## ispG2 (4-hydroxy-3-methylbut-2-en-1-yl diphosphate synthase (flavodoxin) 2), Streptomyces coelicolor

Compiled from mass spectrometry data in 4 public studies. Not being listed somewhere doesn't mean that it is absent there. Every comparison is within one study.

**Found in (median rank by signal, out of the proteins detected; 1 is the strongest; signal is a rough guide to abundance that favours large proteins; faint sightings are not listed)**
cultured cells: no. 420 of 1900 (4 studies, 160 to 900)

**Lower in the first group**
strain 2H1A vs wild type — Streptomyces coelicolor colonies grown on SFM agar — 2x (n=3)
strain 2H1I vs wild type — Streptomyces coelicolor colonies grown on SFM agar — 2.2x (n=3)
strain 8H1B vs wild type — Streptomyces coelicolor colonies grown on SFM agar — 3.5x (n=3)
strain 9H1B vs wild type — Streptomyces coelicolor colonies grown on SFM agar — 3.2x (n=3)